## Gfod1 – Glucose-fructose oxidoreductase domain-containing protein 1 in Mus musculus

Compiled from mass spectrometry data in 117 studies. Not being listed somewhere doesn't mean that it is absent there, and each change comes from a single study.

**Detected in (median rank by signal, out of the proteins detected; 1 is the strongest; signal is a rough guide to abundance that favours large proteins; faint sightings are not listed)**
• primary neurons: no. 380 of 9200 (1 study)
• thalamus: no. 2800 of 8800 (1 study)
• nucleus accumbens: no. 2300 of 5400 (1 study)
• dentate gyrus: no. 2300 of 4700 (1 study)
• cerebellum: no. 2700 of 6700 (4 studies, 2600 to 4500)
• liver sinusoidal endothelial cells: no. 2800 of 6500 (1 study)
• hippocampus: no. 2600 of 5400 (18 studies, middle half 2400 to 2900)
• striatum: no. 2900 of 6700 (4 studies, 2400 to 3600)
• midbrain: no. 2600 of 5100 (1 study)
• blood myeloid cells: no. 2900 of 6000 (1 study)
• heart left ventricle: no. 2700 of 5000 (1 study)
• hippocampal neurons: no. 3300 of 7300 (2 studies, 2800 to 3700)
• brown adipose tissue: no. 3000 of 6100 (3 studies, 2700 to 4600)
• right ventricle: no. 2700 of 4800 (2 studies, 2400 to 2900)
• cerebral cortex: no. 3200 of 6700 (8 studies, middle half 3100 to 3400)
• brain: no. 3100 of 6000 (26 studies, middle half 2400 to 3800)
• cardiomyocytes: no. 3000 of 5800 (2 studies, 2900 to 3200)
• hypothalamus: no. 3400 of 7100 (3 studies, 2900 to 4600)
• liver endothelial cells: no. 2600 of 4100 (1 study)
• left ventricle: no. 2900 of 4800 (3 studies, 2500 to 3400)
• prefrontal cortex: no. 3200 of 5600 (4 studies, 3000 to 4200)
• forebrain excitatory neurons: no. 3000 of 4700 (1 study)
• heart: no. 3300 of 5500 (5 studies, 2700 to 3800)
• hippocampal graft (Homo sapiens with Mus musculus): no. 4000 of 7600 (1 study)
• bEnd.3 cells: no. 3400 of 5300 (2 studies, 3000 to 3700)
• subcutaneous adipose tissue: no. 4400 of 8700 (1 study)
• spinal cord macrophages: no. 4400 of 8400 (1 study)
• adipose tissue: no. 3900 of 6500 (1 study)
• lung: no. 4500 of 7900 (5 studies, 4000 to 5400)
• frontal cortex: no. 3700 of 5400 (2 studies, 2800 to 4500)
• visceral adipose tissue: no. 4700 of 8700 (1 study)
• dorsal root ganglion: no. 4800 of 8800 (2 studies, 4100 to 5500)
• glomeruli: no. 5100 of 9700 (1 study)
• peritoneal macrophages: no. 4400 of 6800 (1 study)
• cortical neurons: no. 4500 of 6900 (3 studies, 3200 to 4600)
• paw skin: no. 4500 of 6900 (2 studies, 4000 to 5000)
• embryonic fibroblasts: no. 5200 of 8300 (2 studies, 4800 to 5700)
• CD4+ T cells: no. 4900 of 7100 (1 study)
• CD8+ T cells: no. 5000 of 7500 (2 studies, 4800 to 5300)
• forebrain: no. 5100 of 7600 (1 study)
• kidney glomerulus: no. 5800 of 8800 (1 study)
• liver: no. 6200 of 9600 (2 studies, 5300 to 7000)
• kidney: no. 7300 of 11000 (1 study)

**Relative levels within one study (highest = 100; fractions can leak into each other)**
• brain 100, liver 35, kidney 31
• brain 100, lung 40, heart 38, spleen 35, down to stomach 20

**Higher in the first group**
• 4 weeks vs 1 week of age, in brain of C57BL/6J mice: 2.1-fold (n=9)
• CD3/CD28 activation for 24 h vs non-stimulated, empty vector, in primary CD4+ T cells from mice transduced with an empty vector: 1.8-fold (n=4)
• CD3/CD28 stimulation for 48 h vs not stimulated, Foxk1 knockout, in CD8+ T cells from wild-type mice: quantified only in KO 48 h (n=4)
• type 2 diabetes (DMSO vehicle) vs healthy control, in hippocampus of adult mice: 1.9-fold (n=4)
• cold (5 °C) vs thermoneutral (30 °C), 3 weeks, in subcutaneous white adipose tissue of male C57BL/6J mice: 1.6-fold (n=5)
• hypoxia vs normoxia, wild type, in murine T cells: 1.5-fold (n=4)

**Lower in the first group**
• IgE and IL-4 vs untreated, in cultured primary mouse mast cells: 1.5-fold (n=4)
• tirapazamine-resistant subline (kept in 5 µM tirapazamine) vs parental line, in mouse MH22a hepatoma cells: 1.4-fold (n=3)
• Pkp2 conditional knockout vs control, in right ventricle of mice: 1.5-fold (n=5)
• pathogenic Th2 (TSLP + anti-GITR) vs classical Th2 polarisation, in HDAC1 knockout cells, in in vitro polarised CD4+ T cells from spleen and lymph nodes of mice: 1.3-fold (n=4)

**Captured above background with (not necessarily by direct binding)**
• Anxa1-Cre APEX2 pull-down vs Cre-negative control, Lrrk2 G2019S vehicle, in streptavidin pull-downs of APEX2-biotinylated proteins from the substantia nigra pars compacta of adult mice with Anxa1-Cre-targeted dopamine neurons: 5.4-fold (n=3)

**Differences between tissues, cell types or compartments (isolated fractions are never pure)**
• kidney vs brain, in Mus musculus: 3.3-fold lower (n=2)
• liver vs brain, in Mus musculus: 2.8-fold lower (n=2)